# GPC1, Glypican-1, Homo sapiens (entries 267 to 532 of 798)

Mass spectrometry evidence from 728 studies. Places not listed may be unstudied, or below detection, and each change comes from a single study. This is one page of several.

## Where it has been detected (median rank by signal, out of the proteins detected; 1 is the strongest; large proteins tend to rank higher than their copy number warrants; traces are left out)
MCF10A cells	#3200 of 7300 (4 studies, 1600 to 3500)
olfactory neuroepithelial cells	#2000 of 2900 (1 study)
SCC13 cells	#2500 of 4400 (1 study)
middle temporal gyrus	#2100 of 3200 (1 study)
GSC456 glioblastoma stem cells	#3100 of 7000 (1 study)
liver endothelial cells	#3400 of 8400 (1 study)
A673 cells	#3000 of 6300 (1 study)
liver metastasis	#3200 of 7000 (1 study)
dentate gyrus	#2600 of 4900 (1 study)
HGEK-16 gingival keratinocytes (Homo sapiens with Aggregatibacter aphrophilus with Aggregatibacter actinomycetemcomitans)	#2200 of 3300 (1 study)
NCI-H838 cells	#2100 of 3100 (1 study)
AGS cells	#2700 of 5300 (3 studies, 2300 to 3600)
high-grade glioma	#2600 of 4600 (1 study)
CuFi-5 cells	#2300 of 3700 (1 study)
cerebellum	#2300 of 3700 (2 studies, 2300 to 2400)
PANC-1 cells	#3300 of 7600 (2 studies, 2000 to 4700)
Calu-3 cells	#3300 of 7400 (2 studies, 2800 to 3800)
fibroblasts (Homo sapiens with human cytomegalovirus)	#3100 of 6600 (1 study)
embryonic stem cells	#3400 of 8000 (4 studies, 2800 to 3600)
HGEK-16 gingival keratinocytes (Homo sapiens with Aggregatibacter aphrophilus)	#2200 of 3300 (1 study)
cultured cancer cells	#3500 of 8300 (1 study)
sensorimotor cortex	#2200 of 3200 (1 study)
medulloblastoma tumor	#3500 of 8300 (1 study)
HGEK-16 gingival keratinocytes (Homo sapiens with Aggregatibacter actinomycetemcomitans)	#2200 of 3300 (1 study)
EBC-1 cells	#3300 of 7100 (1 study)
stratum corneum	#2300 of 3500 (1 study)
cardiac microtissue	#2300 of 3300 (1 study)
HaCaT cells (Homo sapiens with Human alphaherpesvirus 1)	#3000 of 5800 (1 study)
osteosarcoma cells	#3400 of 7100 (1 study)
colorectal tumor	#3600 of 8000 (2 studies, 3400 to 3800)
lung	#3800 of 8800 (3 studies, 3500 to 4500)
HCCLM3 cells	#3100 of 5800 (1 study)
pancreatic neuroendocrine neoplasm	#3400 of 7000 (1 study)
breast tumor	#3100 of 5800 (2 studies, 2500 to 3700)
iPSC-derived cardiac cells	#3400 of 6800 (1 study)
NCI-H1568 cells	#3500 of 7200 (1 study)
GAMG cells	#3500 of 7400 (1 study)
stem cell-derived islets	#2800 of 4700 (1 study)
A549 cells (Homo sapiens with Influenza A virus)	#3100 of 5600 (3 studies, 1800 to 5100)
MIA PaCa-2 cells	#3200 of 6100 (4 studies, 2300 to 3600)
iPSC-derived neuronal cells	#3600 of 7600 (1 study)
HFFF-TERT fibroblasts (Homo sapiens with Human betaherpesvirus 5)	#3500 of 7000 (2 studies, 2700 to 4300)
QBI-293 cells	#3500 of 7000 (1 study)
A375 cells	#4000 of 9000 (1 study)
liver sinusoidal endothelial cells	#3500 of 6800 (1 study)
iPSC-derived dopaminergic neurons	#4000 of 8800 (1 study)
tumor	#3400 of 6200 (1 study)
Hep3B2.1-7 cells	#3500 of 6600 (1 study)
Calu-3 cells (Homo sapiens with Severe acute respiratory syndrome coronavirus 2)	#3700 of 7500 (2 studies, 2900 to 4500)
BT-549 cells	#3600 of 7200 (2 studies, 2700 to 4500)
OVCAR-3 cells	#4000 of 8700 (2 studies, 3900 to 4100)
NB1 cells	#3900 of 8300 (2 studies, 3900 to 4000)
pancreatic stroma	#3200 of 5300 (1 study)
HUVEC	#3800 of 7700 (2 studies, 2900 to 4700)
brainstem	#2800 of 4000 (1 study)
iPSC-derived retinal pigment epithelium	#3800 of 7600 (1 study)
neural progenitor cells	#3700 of 7300 (3 studies, 1900 to 4700)
coronary artery endothelial cells	#3000 of 4800 (1 study)
iPSC-derived midbrain dopaminergic neurons	#3600 of 6800 (2 studies, 3500 to 3700)
metastatic pancreatic ductal adenocarcinoma tumor	#3700 of 7000 (1 study)
stem cell-derived cerebral organoids	#3300 of 5600 (1 study)
HFF cells infected with parasites (Toxoplasma gondii with Homo sapiens)	#2800 of 4000 (1 study)
HMC3 cells	#4000 of 8100 (2 studies, 3600 to 4400)
Caco-2 cells	#3800 of 7400 (1 study)
renal proximal tubular epithelial cells	#3900 of 7500 (1 study)
fibroblasts (Homo sapiens with Human betaherpesvirus 5)	#3700 of 6900 (1 study)
umbilical vein endothelial cells	#3500 of 6200 (2 studies, 3300 to 3800)
Mast97 cells	#4200 of 8700 (1 study)
embryoid bodies	#3900 of 7200 (1 study)
cholangiocytes	#4000 of 7500 (1 study)
giant cell tumor of bone cells	#3900 of 7000 (1 study)
pluripotent stem cells	#3500 of 5600 (1 study)
HAP1 cells	#3900 of 7100 (4 studies, 1800 to 4400)
NT2-D1 cells	#3300 of 5000 (1 study)
patient-derived tumoroids	#3800 of 6600 (1 study)
KCNR cells	#4400 of 8700 (1 study)
ovarian tumor	#4000 of 7300 (3 studies, 2600 to 4700)
NCI-H660 cells	#4600 of 9500 (1 study)
HepG2 cells	#4000 of 7300 (9 studies, middle half 3300 to 4500)
induced pluripotent stem cells	#4200 of 7800 (10 studies, middle half 3900 to 4900)
SH-SY5Y cells	#4400 of 8700 (7 studies, 3900 to 6100)
cardiac endothelial cells	#4400 of 8400 (1 study)
cancer cell lines	#3900 of 6600 (1 study)
exocrine pancreas parenchyma	#3700 of 5900 (1 study)
KURAMOCHI cells	#3400 of 5100 (1 study)
MCF7 cells	#4100 of 7300 (4 studies, 3400 to 4700)
melanoma	#3800 of 6100 (2 studies, 3300 to 4200)
enteroids	#3900 of 6300 (1 study)
AC16 cells	#3900 of 6500 (2 studies, 3500 to 4300)
D283 Med cells	#4800 of 9600 (1 study)
renal proximal tubular epithelial cells (Homo sapiens with BK polyomavirus)	#4200 of 7500 (1 study)
Caco-2 cells (Homo sapiens with Severe acute respiratory syndrome coronavirus 2)	#3900 of 6300 (2 studies, 3600 to 4200)
intestinal epithelial cell monolayers	#3700 of 5500 (1 study)
MAST109 cells	#4600 of 8700 (1 study)
MelJuSo cells	#4100 of 6700 (1 study)
iPSC-derived midbrain progenitor cells	#4100 of 6700 (1 study)
jejunal enteroids	#4100 of 6700 (1 study)
HEK293T cells	#4600 of 8100 (7 studies, 2700 to 6400)
bone marrow mesenchymal stem cells	#4300 of 7100 (1 study)
HEK293 cells	#4500 of 7900 (6 studies, 3200 to 6100)
LNCaP AI cells	#4200 of 6700 (1 study)
Huh7 cells	#4400 of 7400 (3 studies, 3000 to 7400)
mesenchymal stem cells	#4100 of 6300 (1 study)
2-cell embryo	#4100 of 6100 (1 study)
breast	#4000 of 5900 (3 studies, 1800 to 4300)
LS1034 cells	#4700 of 7900 (1 study)
22Rv1 cells	#4600 of 7300 (1 study)
MEL202 R625G-DEG cells	#4700 of 7900 (1 study)
GP2d cells	#4200 of 6200 (1 study)
WM239A cells	#4500 of 7200 (1 study)
H1299 cells	#4600 of 7500 (2 studies, 4000 to 5300)
SNU-C5 cells	#4800 of 8000 (1 study)
pancreas	#4300 of 6400 (2 studies, 4200 to 4300)
aortic endothelial cells	#5000 of 8600 (1 study)
PC-3 cells	#4900 of 8300 (2 studies, 4900 to 5000)
lung endothelial cells	#5000 of 8500 (1 study)
Ewing sarcoma cells	#4600 of 7300 (1 study)
colorectal cancer organoids	#4400 of 6400 (1 study)
exocrine pancreas	#4500 of 6700 (1 study)
SNU-C5 cells (Homo sapiens with Escherichia coli)	#5200 of 9100 (1 study)
HT-29 cells	#5100 of 8300 (4 studies, 3000 to 6600)
endothelial colony forming cells	#5200 of 8300 (1 study)
liver	#4900 of 7000 (3 studies, 2200 to 5500)
SW620 cells	#5200 of 7900 (1 study)
mammary xenograft tumor (Homo sapiens with Mus musculus)	#5300 of 8100 (1 study)
kidney tubular epithelial cells	#5700 of 9200 (1 study)
kidney endothelial cells	#5500 of 8500 (1 study)
brain endothelial cells	#5500 of 8500 (1 study)
NCI-H929 cells	#5600 of 8500 (1 study)
LS180 cells	#6700 of 11000 (1 study)
iPSC-derived macrophages	#6200 of 9100 (1 study)
SK-MEL-28 cells	#6700 of 11000 (1 study)
MDA-MB-468 cells	#7500 of 11000 (1 study)

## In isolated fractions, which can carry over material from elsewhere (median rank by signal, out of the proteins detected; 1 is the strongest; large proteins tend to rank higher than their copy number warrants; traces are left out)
myotubes, culture medium	#19 of 2500 (1 study)
PC-9 cells, culture medium	#8 of 110 (1 study)
iPSC-derived cardiomyocytes, culture medium	#37 of 1500 (1 study)
HPDE H6c7 cells, culture medium	#22 of 510 (1 study)
ASC52telo cells, extracellular vesicles	#62 of 3700 (1 study)
mesenchymal stromal cells, extracellular vesicles	#49 of 2200 (1 study)
A431 cells, culture medium	#37 of 1100 (1 study)
HNSCC cell lines, culture medium	#64 of 3000 (1 study)
cerebral organoids, extracellular vesicles	#49 of 1300 (1 study)
H1975 cells, culture medium	#45 of 920 (2 studies, 24 to 66)
HaCaT cells, culture medium	#54 of 1200 (2 studies, 46 to 63)
hTERT-RPE1 cells, culture medium	#37 of 540 (1 study)
N/TERT keratinocytes, cell surface	#94 of 2800 (1 study)
fibroblasts, culture medium	#56 of 970 (2 studies, 52 to 61)
N/TERT keratinocytes, culture medium	#51 of 740 (1 study)
keratinocytes, culture medium	#74 of 1400 (2 studies, 71 to 76)
endometrial stromal cells, culture medium	#49 of 620 (1 study)
pancreatic stellate cells, cell surface	#83 of 1800 (1 study)
A549 cells, culture medium	#110 of 2900 (2 studies, 33 to 190)
T-47D cells, extracellular vesicles	#56 of 690 (1 study)
RL95-2 cells, extracellular vesicles	#83 of 1400 (1 study)
HBEC34-KT cells, culture medium	#82 of 1400 (1 study)
HBEC3-KT cells, culture medium	#49 of 460 (1 study)
BxPC-3 cells, culture medium	#120 of 2600 (1 study)
SW1573 cells, culture medium	#73 of 970 (1 study)
SW480 cells, culture medium	#160 of 3700 (2 studies, 110 to 200)
RKO cells, culture medium	#120 of 2200 (1 study)
iPSC-derived astrocytes, extracellular vesicles	#160 of 3600 (1 study)
H2228 cells, culture medium	#98 of 1300 (1 study)
cancer-associated fibroblasts, culture medium	#130 of 2300 (2 studies, 100 to 160)
REH cells, cell surface	#130 of 2300 (1 study)
breast fibroblasts, extracellular vesicles	#95 of 1100 (1 study)
AsPC-1 cells, culture medium	#110 of 1300 (1 study)
iPSC-derived astrocytes, culture medium	#170 of 3100 (1 study)
iPSC-derived astrocytes, extracellular vesicles (Homo sapiens with JC polyomavirus)	#190 of 3600 (1 study)
WI-26 fibroblasts, culture medium	#150 of 2000 (1 study)
myoblasts, membranes	#190 of 3000 (1 study)
HPDE cells, culture medium	#150 of 2000 (1 study)
MHCC97L cells, culture medium	#130 of 1100 (1 study)
cardiac progenitor cells, extracellular vesicles	#130 of 1100 (1 study)
HCT116 cells, extracellular vesicles	#140 of 1200 (2 studies, 130 to 150)
HepaRG cells, culture medium	#66 of 260 (1 study)
MRC-5 cells, extracellular vesicles	#120 of 860 (2 studies, 24 to 220)
Capan-2 cells, culture medium	#100 of 560 (1 study)
HaCaT cells, cell surface	#140 of 1100 (1 study)
pancreatic stellate cells, culture medium	#200 of 2100 (1 study)
H1650 cells, culture medium	#120 of 730 (1 study)
dental pulp stem cells, culture medium	#220 of 2300 (1 study)
colorectal cancer cell lines, culture medium	#300 of 4100 (1 study)
PANC-1 cells, culture medium	#200 of 1600 (3 studies, 120 to 630)
pancreatic ductal adenocarcinoma cells, secretome	#280 of 3100 (1 study)
lung cancer cell lines, culture medium	#330 of 4100 (1 study)
HCC4011 cells, culture medium	#150 of 850 (1 study)
urine, extracellular vesicles	#240 of 2200 (4 studies, 68 to 300)
glioblastoma cells, culture medium	#250 of 2300 (2 studies, 200 to 310)
bone marrow mesenchymal stem cells, culture medium	#150 of 760 (2 studies, 140 to 150)
H3255 cells, culture medium	#150 of 840 (1 study)
dermal fibroblasts, extracellular matrix	#200 of 1400 (1 study)
nasal epithelial cells, mucus	#340 of 4000 (1 study)
bronchial epithelial cells, mucus	#360 of 4000 (1 study)
MDA-MB-231 cells, culture medium	#300 of 2700 (3 studies, 120 to 530)
HCC4006 cells, culture medium	#170 of 850 (1 study)
HCT116 cells, mitochondria	#320 of 2700 (1 study)
MRC-5 cells, membranes	#330 of 2800 (1 study)
adipocytes, culture medium	#260 of 1600 (1 study)
HEK293 cells, culture medium	#230 of 1300 (1 study)
MIA PaCa-2 cells, culture medium	#330 of 2500 (3 studies, 260 to 570)
A549 cells, early endosomes (Homo sapiens with Influenza A virus)	#560 of 7400 (1 study)
aorta, anion exchange late peak	#220 of 1200 (1 study)
glioblastoma cells, mitochondria-associated membranes	#570 of 7500 (1 study)
mesenchymal stem cells, culture medium	#200 of 950 (1 study)
placental mesenchymal stromal cells, extracellular vesicles	#200 of 880 (1 study)
HFFF-TERT fibroblasts, cell surface	#290 of 1900 (2 studies, 290 to 300)
JEG-3 cells, extracellular vesicles	#280 of 1600 (1 study)
ARPE-19 cells, extracellular vesicles	#290 of 1700 (1 study)
BxPC-3 cells, extracellular vesicles	#180 of 650 (1 study)
MDA-MB-468 cells, culture medium	#350 of 2400 (1 study)
pancreatic cancer cell lines, culture medium	#390 of 2900 (2 studies, 250 to 530)
JEG-3 cells, extracellular vesicles (Homo sapiens with Zika virus)	#290 of 1600 (1 study)
bone marrow mesenchymal stromal cells, culture medium	#320 of 1900 (1 study)
adipose-derived mesenchymal stromal cells, culture medium	#450 of 3700 (2 studies, 240 to 670)
stem cells from human exfoliated deciduous teeth, culture medium	#350 of 2100 (1 study)
SW480 cells, extracellular vesicles	#340 of 2000 (1 study)
adipose-derived stem cells, culture medium	#200 of 700 (1 study)
HEK293T cells, extracellular vesicles	#450 of 3400 (2 studies, 380 to 520)
colorectal cancer organoids, culture medium	#480 of 3700 (1 study)
neuroblastoma xenograft, plasma membrane	#520 of 4300 (1 study)
AGS cells, extracellular vesicles	#310 of 1400 (1 study)
HEK293T cells, culture medium	#320 of 1600 (1 study)
lung fibroblasts, extracellular matrix	#240 of 850 (1 study)
HCC4018 cells, culture medium	#330 of 1500 (1 study)
cerebrospinal fluid, bead-enriched fraction	#330 of 1500 (1 study)
3D bone model, culture medium	#450 of 2300 (1 study)
HCT116 cells, culture medium	#470 of 2400 (2 studies, 230 to 710)
ARPE-19 cells, early endosomes	#490 of 2600 (1 study)
PANC-1 cells, extracellular vesicles	#490 of 2500 (1 study)
H522 cells, culture medium	#360 of 1300 (1 study)
SK-OV-3 cells, extracellular vesicles	#350 of 1200 (1 study)
A549 cells, late endosomes (Homo sapiens with Influenza A virus)	#890 of 7200 (1 study)
Man-13 embryonic stem cells, culture medium	#510 of 2300 (1 study)
OMM2.5 cells, extracellular vesicles	#420 of 1600 (1 study)
U2OS cells, microtubule-enriched residue	#570 of 2800 (1 study)
SK-N-AS cells, plasma membrane	#720 of 4400 (1 study)
LoVo cells, extracellular vesicles	#490 of 2000 (1 study)
HS-5 cells, culture medium	#490 of 1900 (1 study)
IMR-90 cells, insoluble fraction	#960 of 7300 (1 study)
NLF cells, plasma membrane	#740 of 4300 (1 study)
vascular smooth muscle cells, extracellular vesicles	#700 of 3900 (1 study)
Caco-2 cells, culture medium	#550 of 2200 (1 study)
skin, amyloid fibril extract	#510 of 1900 (1 study)
LS1034 cells, culture medium	#900 of 5700 (1 study)
HT-29 cells, culture medium	#560 of 2200 (1 study)
fibroblasts, organelles	#980 of 6700 (1 study)
NB-EBC1 cells, plasma membrane	#890 of 5000 (1 study)
fibroblasts, organelles (Homo sapiens with Murine respirovirus)	#1100 of 6700 (1 study)
T128 cells, cell surface	#720 of 2800 (1 study)
COLO 205 cells, culture medium	#660 of 2200 (1 study)
breast adipose tissue, extracellular vesicles	#670 of 2300 (1 study)
SK-N-BE(2)-C cells, plasma membrane	#1000 of 4900 (1 study)
LNCaP cells, extracellular vesicles	#990 of 3800 (1 study)
rhabdomyosarcoma cells, membranes	#1100 of 4500 (1 study)
HCT116 cells, membranes	#1000 of 3800 (1 study)
pancreatic cancer cell lines, cell surface	#990 of 3600 (1 study)
fibroblasts, nucleus	#1400 of 6600 (1 study)
fibroblasts, nucleus (Homo sapiens with Murine respirovirus)	#1400 of 6600 (1 study)
U2OS cells, mitochondria-enriched membranes	#1100 of 3900 (1 study)
iPSC-derived cardiac fibroblast matrix, decellularized extracellular matrix	#1400 of 5700 (1 study)
LAPC-4 cells, extracellular vesicles	#1500 of 5600 (1 study)
engineered vascular tissue, soluble extract	#1900 of 8100 (1 study)
cerebral cortex, microvessels	#1800 of 6100 (1 study)
angular gyrus, sarkosyl-insoluble fraction	#2000 of 7500 (1 study)

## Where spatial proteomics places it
endoplasmic reticulum (UniProt gives cell membrane and endosome)	MRC-5 cells, fibroblasts, A549 cells
plasma membrane	liver, HEK293 cells, SGBS adipocytes, SGBS preadipocytes, U2OS cells